HMGN3 (High mobility group nucleosome-binding domain-containing protein 3), Bos taurus

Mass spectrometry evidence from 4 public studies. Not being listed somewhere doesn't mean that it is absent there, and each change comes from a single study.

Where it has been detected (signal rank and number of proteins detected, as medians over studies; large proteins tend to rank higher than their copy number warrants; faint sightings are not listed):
  vitreous humor: rank 260 of 1200 (1 study)
  endometrial epithelial cells: rank 1100 of 1700 (1 study)
  myoblasts: rank 2500 of 4800 (1 study)
  anterior pituitary: rank 2200 of 3800 (1 study)